**APEX2 proximity labelling of wild-type CFTR in human HEK293 cells versus non-transfected cells (rows 1–278 of 557)**

HEK293 cells, which do not normally make CFTR, were transiently transfected with wild-type CFTR carrying the peroxidase APEX2 at its N-terminus. Given biotin-phenol and a brief hydrogen peroxide pulse, APEX2 biotinylates proteins within a few tens of nanometres, and these were captured on streptavidin beads. Non-transfected cells put through the same procedure show what binds the beads without the bait. CFTR is the chloride channel mutated in cystic fibrosis.

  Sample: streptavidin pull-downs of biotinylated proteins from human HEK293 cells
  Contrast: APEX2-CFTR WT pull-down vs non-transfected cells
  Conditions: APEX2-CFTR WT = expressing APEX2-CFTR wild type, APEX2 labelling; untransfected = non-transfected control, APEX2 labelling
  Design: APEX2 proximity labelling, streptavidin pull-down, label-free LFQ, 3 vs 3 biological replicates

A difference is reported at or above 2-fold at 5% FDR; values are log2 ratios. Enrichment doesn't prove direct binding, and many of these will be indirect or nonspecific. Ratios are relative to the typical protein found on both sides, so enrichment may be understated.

Of 1349 proteins compared, 557 were enriched.

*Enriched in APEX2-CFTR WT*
  CTTN | +8.0, 3/3 agree, q=0.0002
  SPTBN1 | +7.2, 3/3 agree, q=0.0002
  SPTAN1 | +6.4, 3/3 agree, q=0.0006
  EZR | +6.3, 3/3 agree, q=0.007
  FLNA | +6.3, 3/3 agree, q=0.0002
  DBN1 | +6.2, 3/3 agree, q=0.004
  STIP1 | +6.0, 3/3 agree, q=0.0002
  ALDOA | +6.0, 3/3 agree, q=0.001
  ATP1A1 | +5.9, 3/3 agree, q=0.0002
  PLS3 | +5.8, 3/3 agree, q=0.002
  VCP | +5.7, 3/3 agree, q=0.01
  GOLGB1 | +5.6, 3/3 agree, q=0.002
  CTNND1 | +5.5, 3/3 agree, q=0.0002
  MSN | +5.5, 3/3 agree, q=0.004
  AFDN | +5.5, 3/3 agree, q=0.0004
  SND1 | +5.4, 3/3 agree, q=0.0003
  PABPC1 | +5.2, 3/3 agree, q=0.003
  UPF1 | +5.1, 3/3 agree, q=0.003
  CACYBP | +5.1, 3/3 agree, q=0.001
  EPB41L2 | +5.1, 3/3 agree, q=0.002
  SRI | +5.0, 3/3 agree, q=0.003
  UTRN | +4.9, 3/3 agree, q=0.0003
  FUS | +4.9, 3/3 agree, q=0.0007
  MAP4 | +4.9, 3/3 agree, q=0.0004
  EIF4G1 | +4.8, 3/3 agree, q=0.002
  ACTN4 | +4.8, 3/3 agree, q=0.002
  SYNCRIP | +4.8, 3/3 agree, q=0.0002
  KTN1 | +4.8, 3/3 agree, q=0.002
  FLNB | +4.8, 3/3 agree, q=0.002
  KHSRP | +4.6, 3/3 agree, q=0.003
  PPP1R12A | +4.6, 3/3 agree, q=0.0006
  CKB | +4.5, 3/3 agree, q=0.0005
  TAGLN2 | +4.5, 3/3 agree, q=0.01
  DNAJA1 | +4.4, 3/3 agree, q=0.001
  IRS4 | +4.3, 3/3 agree, q=0.0002
  DSG2 | +4.3, 3/3 agree, q=0.03
  ESYT1 | +4.3, 3/3 agree, q=0.002
  FKBP4 | +4.2, 3/3 agree, q=0.005
  SCAMP3 | +4.2, 3/3 agree, q=0.003
  PEF1 | +4.2, 3/3 agree, q=0.002
  SYNGR2 | +4.1, 3/3 agree, q=0.006
  DDX1 | +4.1, 3/3 agree, q=0.0007
  IMPDH2 | +4.0, 3/3 agree, q=0.0002
  CLTC | +3.9, 3/3 agree, q=0.01
  ANXA7 | +3.9, 3/3 agree, q=0.02
  FASN | +3.9, 3/3 agree, q=0.007
  CNOT1 | +3.9, 3/3 agree, q=0.004
  TFRC | +3.9, 3/3 agree, q=0.001
  HSP90AA1 | +3.8, 3/3 agree, q=0.007
  VCL | +3.7, 3/3 agree, q=0.009
  ILF3 | +3.7, 3/3 agree, q=0.001
  TRIM28 | +3.7, 3/3 agree, q=0.004
  PRKAR2A | +3.7, 3/3 agree, q=0.004
  ANXA6 | +3.7, 3/3 agree, q=0.02
  MKI67 | +3.7, 3/3 agree, q=0.01
  GCN1 | +3.6, 3/3 agree, q=0.009
  ADAR | +3.6, 3/3 agree, q=0.01
  PPP2R1A | +3.5, 3/3 agree, q=0.005
  AARS1 | +3.5, 3/3 agree, q=0.002
  MYH9 | +3.4, 3/3 agree, q=0.05
  EIF3C/EIF3CL | +3.4, 3/3 agree, q=0.009
  CPNE3 | +3.4, 3/3 agree, q=0.004
  G3BP1 | +3.4, 3/3 agree, q=0.002
  EIF5A | +3.4, 3/3 agree, q=0.01
  ITGB1 | +3.4, 3/3 agree, q=0.009
  MYH10 | +3.4, 3/3 agree, q=0.009
  EIF3A | +3.3, 3/3 agree, q=0.02
  KPNB1 | +3.3, 3/3 agree, q=0.003
  HSPH1 | +3.3, 3/3 agree, q=0.02
  MIA3 | +3.2, 3/3 agree, q=0.01
  PDCD5 | +3.2, 3/3 agree, q=0.03
  CANX | +3.2, 3/3 agree, q=0.005
  RUVBL1 | +3.1, 3/3 agree, q=0.001
  STRAP | +3.1, 3/3 agree, q=0.006
  EEA1 | +3.1, 3/3 agree, q=0.03
  IQGAP1 | +3.1, 3/3 agree, q=0.03
  TARS1 | +3.1, 3/3 agree, q=0.007
  GAPVD1 | +3.0, 3/3 agree, q=0.005
  HSPE1 | +3.0, 3/3 agree, q=0.01
  NUDC | +3.0, 3/3 agree, q=0.02
  RTCB | +3.0, 3/3 agree, q=0.003
  PGD | +2.9, 3/3 agree, q=0.01
  RANGAP1 | +2.9, 3/3 agree, q=0.004
  SEPTIN2 | +2.9, 3/3 agree, q=0.01
  GNAI3 | +2.8, 3/3 agree, q=0.02
  SRPRA | +2.8, 3/3 agree, q=0.02
  ZC3HAV1 | +2.8, 3/3 agree, q=0.006
  SRP68 | +2.8, 3/3 agree, q=0.005
  HNRNPL | +2.7, 3/3 agree, q=0.007
  GLRX3 | +2.7, 3/3 agree, q=0.006
  GOLGA3 | +2.7, 3/3 agree, q=0.02
  SRRM2 | +2.6, 3/3 agree, q=0.02
  AMOT | +2.6, 3/3 agree, q=0.01
  YTHDF2 | +2.5, 3/3 agree, q=0.01
  PUM1 | +2.5, 3/3 agree, q=0.005
  PRDX1 | +2.4, 3/3 agree, q=0.03
  NAA15 | +2.4, 3/3 agree, q=0.03
  HSP90AB1 | +2.4, 3/3 agree, q=0.02
  UNC45A | +2.3, 3/3 agree, q=0.03
  EDC4 | +2.3, 3/3 agree, q=0.03
  HSPA1B/HSPA1A | +2.3, 3/3 agree, q=0.01
  PFN1 | +2.3, 3/3 agree, q=0.03
  SEC16A | +2.3, 3/3 agree, q=0.01
  SLC1A5 | +2.3, 3/3 agree, q=0.009
  TJP2 | +2.2, 3/3 agree, q=0.009
  SLC3A2 | +2.2, 3/3 agree, q=0.009
  PKP4 | +2.2, 3/3 agree, q=0.02
  SSBP1 | +2.2, 3/3 agree, q=0.04
  GFPT1 | +2.2, 3/3 agree, q=0.01
  PSMC1 | +2.2, 3/3 agree, q=0.01
  CAPZB | +2.2, 3/3 agree, q=0.01
  KPNA2 | +2.2, 3/3 agree, q=0.02
  IPO5 | +2.1, 3/3 agree, q=0.03
  PARP1 | +2.1, 3/3 agree, q=0.007
  GART | +2.1, 3/3 agree, q=0.05
  LARP4 | +2.1, 3/3 agree, q=0.009
  EPRS1 | +2.1, 3/3 agree, q=0.04
  NUP155 | +2.1, 3/3 agree, q=0.02
  FUBP3 | +2.1, 3/3 agree, q=0.02
  TNPO1 | +2.1, 3/3 agree, q=0.02
  KHDRBS1 | +2.1, 3/3 agree, q=0.03
  EEF2 | +2.1, 3/3 agree, q=0.03
  MCMBP | +2.0, 3/3 agree, q=0.02
  FAF2 | +2.0, 3/3 agree, q=0.01
  RUVBL2 | +2.0, 3/3 agree, q=0.009
  EHD4 | +2.0, 3/3 agree, q=0.01
  FUBP1 | +2.0, 3/3 agree, q=0.02
  CAD | +2.0, 3/3 agree, q=0.008
  HSPA8 | +1.9, 3/3 agree, q=0.02
  LYN | +1.9, 3/3 agree, q=0.02
  LRRFIP1 | +1.9, 3/3 agree, q=0.02
  HNRNPA1/HNRNPA1L2 | +1.9, 3/3 agree, q=0.03
  HNRNPK | +1.9, 3/3 agree, q=0.04
  HSPA5 | +1.9, 3/3 agree, q=0.02
  PDCD6IP | +1.9, 3/3 agree, q=0.04
  CCT8 | +1.8, 3/3 agree, q=0.02
  SMC2 | +1.8, 3/3 agree, q=0.03
  GNA13 | +1.8, 3/3 agree, q=0.02
  CCT7 | +1.8, 3/3 agree, q=0.04

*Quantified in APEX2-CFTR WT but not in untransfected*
  HSPA6 | 3/3 replicates
  CENPF | 3/3 replicates
  NEDD4 | 3/3 replicates
  HERC2 | 3/3 replicates
  SMAD5/SMAD1 | 3/3 replicates
  CAPRIN1 | 3/3 replicates
  ERBB2 | 3/3 replicates
  FRYL | 3/3 replicates
  ACTN1 | 3/3 replicates
  CNN3 | 3/3 replicates
  CFTR | 3/3 replicates
  EIF4B | 3/3 replicates
  LARP4B | 3/3 replicates
  RTN3 | 3/3 replicates
  BORCS6 | 3/3 replicates
  PODXL | 3/3 replicates
  SALL2 | 3/3 replicates
  PACSIN2 | 3/3 replicates
  RALA | 3/3 replicates
  SPCS2 | 3/3 replicates
  FYN | 3/3 replicates
  HGS | 3/3 replicates
  CLTA | 3/3 replicates
  RALB | 3/3 replicates
  LIMA1 | 3/3 replicates
  HOOK1 | 3/3 replicates
  ACLY | 3/3 replicates
  NSUN4 | 3/3 replicates
  BAG3 | 3/3 replicates
  SLC38A2 | 3/3 replicates
  MAPRE1 | 3/3 replicates
  PVR | 3/3 replicates
  STX7 | 3/3 replicates
  ACBD3 | 3/3 replicates
  OCIAD1 | 3/3 replicates
  RBM3 | 3/3 replicates
  CDH2 | 3/3 replicates
  NAP1L1 | 3/3 replicates
  STX8 | 3/3 replicates
  PFN2 | 3/3 replicates
  SUGT1 | 3/3 replicates
  CLNS1A | 3/3 replicates
  CHAF1B | 3/3 replicates
  FAM98A | 3/3 replicates
  CIRBP | 3/3 replicates
  PPP1R9B | 3/3 replicates
  NHERF1 | 3/3 replicates
  CD81 | 3/3 replicates
  STAM | 3/3 replicates
  RAI14 | 3/3 replicates
  TJP1 | 3/3 replicates
  CRKL | 3/3 replicates
  CLCC1 | 3/3 replicates
  LSR | 3/3 replicates
  WBP2 | 3/3 replicates
  EWSR1 | 3/3 replicates
  CDC42 | 3/3 replicates
  MIB1 | 3/3 replicates
  LASP1 | 3/3 replicates
  PTK2 | 3/3 replicates
  IST1 | 3/3 replicates
  CDV3 | 3/3 replicates
  RHOB | 3/3 replicates
  PLEKHA5 | 3/3 replicates
  DLG1 | 3/3 replicates
  TTC1 | 3/3 replicates
  CXADR | 3/3 replicates
  PTPN11 | 3/3 replicates
  ACTR1A | 3/3 replicates
  RPA2 | 3/3 replicates
  MPZL1 | 3/3 replicates
  HLA-B | 3/3 replicates
  LUZP1 | 3/3 replicates
  SEC23IP | 3/3 replicates
  STX4 | 3/3 replicates
  ALDOC | 3/3 replicates
  SYP | 3/3 replicates
  NSFL1C | 3/3 replicates
  ENAH | 3/3 replicates
  PAWR | 3/3 replicates
  TNKS1BP1 | 3/3 replicates
  JAM3 | 3/3 replicates
  SELENOS | 3/3 replicates
  IQGAP3 | 3/3 replicates
  DTNA | 3/3 replicates
  RDX | 3/3 replicates
  ATP2B1 | 3/3 replicates
  TIA1 | 3/3 replicates
  CSRP2 | 3/3 replicates
  MAP1B | 3/3 replicates
  SNTB2 | 3/3 replicates
  NUCB2 | 3/3 replicates
  SCAMP1 | 3/3 replicates
  UBQLN1 | 3/3 replicates
  CAPZA2 | 3/3 replicates
  AGTRAP | 3/3 replicates
  MXRA7 | 3/3 replicates
  CIAPIN1 | 3/3 replicates
  MAVS | 3/3 replicates
  GPHN | 3/3 replicates
  MARCKSL1 | 3/3 replicates
  TRIOBP | 3/3 replicates
  CYB5B | 3/3 replicates
  GOLGA5 | 3/3 replicates
  TXLNA | 3/3 replicates
  BET1 | 3/3 replicates
  ELP4 | 3/3 replicates
  ZNF207 | 3/3 replicates
  SLC6A15 | 3/3 replicates
  TBCA | 3/3 replicates
  GCA | 3/3 replicates
  UCHL1 | 3/3 replicates
  YES1 | 3/3 replicates
  C8orf33 | 3/3 replicates
  NHERF2 | 3/3 replicates
  PACSIN3 | 3/3 replicates
  STX3 | 3/3 replicates
  SNAP47 | 3/3 replicates
  WDR6 | 3/3 replicates
  SPAG9 | 3/3 replicates
  DNAJC5 | 3/3 replicates
  PATJ | 3/3 replicates
  CALD1 | 3/3 replicates
  BAIAP2 | 3/3 replicates
  AGFG1 | 3/3 replicates
  SAFB2 | 3/3 replicates
  SLC39A14 | 3/3 replicates
  YWHAG | 3/3 replicates
  JPT2 | 3/3 replicates
  SNX9 | 3/3 replicates
  RP2 | 3/3 replicates
  ADSS2 | 3/3 replicates
  TMEM30A | 3/3 replicates
  SHTN1 | 3/3 replicates
  PRRC1 | 3/3 replicates
  EPS15 | 3/3 replicates
  PEX14 | 3/3 replicates
  LAMTOR1 | 3/3 replicates
  TRIP6 | 3/3 replicates

CFTR itself is detected only with the bait. The enriched proteins include the cortical membrane skeleton, such as spectrins, ezrin, moesin, filamin A and cortactin, along with the sodium pump subunit ATP1A1 and the ubiquitin ligase NEDD4. Proximity labelling marks neighbours along the whole route from the endoplasmic reticulum to the cell surface, not only direct binders. The bait was overexpressed in a kidney-derived line rather than an airway epithelium.